Title: Uncharacterized protein (COX7A2L) in Gallus gallus

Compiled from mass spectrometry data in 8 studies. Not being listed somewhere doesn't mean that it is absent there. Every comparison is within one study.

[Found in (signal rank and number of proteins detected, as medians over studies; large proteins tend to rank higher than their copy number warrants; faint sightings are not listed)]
  liver — #590 of 5300 (1 study)
  brain — #930 of 6300 (1 study)
  chondrogenic micromass culture — #1200 of 5900 (1 study)
  bursa of Fabricius (Gallus gallus with Reticuloendotheliosis virus) — #2000 of 5600 (1 study)
  midbrain — #2300 of 5800 (1 study)
  DT40 cells — #2500 of 5100 (2 studies, 2200 to 2800)

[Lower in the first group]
  chondrogenic micromass cultures from chicken embryonic limb bud chondroprogenitor cells | day 6 vs day 1 of chondrogenic culture | 17x (n=3)

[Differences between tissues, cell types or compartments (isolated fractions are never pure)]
  Gallus gallus embryo cells | migrasomes (trypsin) vs cell body | 2.5x higher (n=2)